## Schizosaccharomyces pombe rrp15 (Ribosomal RNA-processing protein 15)

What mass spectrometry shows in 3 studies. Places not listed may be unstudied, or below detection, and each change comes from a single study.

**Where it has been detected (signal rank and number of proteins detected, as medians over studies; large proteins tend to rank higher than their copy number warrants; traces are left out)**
cultured cells	#1700 of 3600 (1 study)

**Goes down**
phosphate-free medium for 4 h vs before starvation, in Schizosaccharomyces pombe whole-cell lysates: 1.6x
phosphate-free medium for 8 h vs before starvation, in Schizosaccharomyces pombe whole-cell lysates: 2.4x
phosphate-free medium for 12 h vs before starvation, in Schizosaccharomyces pombe whole-cell lysates: 2.4x
phosphate-free medium for 24 h vs before starvation, in Schizosaccharomyces pombe whole-cell lysates: 2.6x
phosphate starvation for 12 h vs phosphate-replete medium, in culture medium of Schizosaccharomyces pombe cells grown in defined synthetic medium for 12 h: 2.3x (n=3)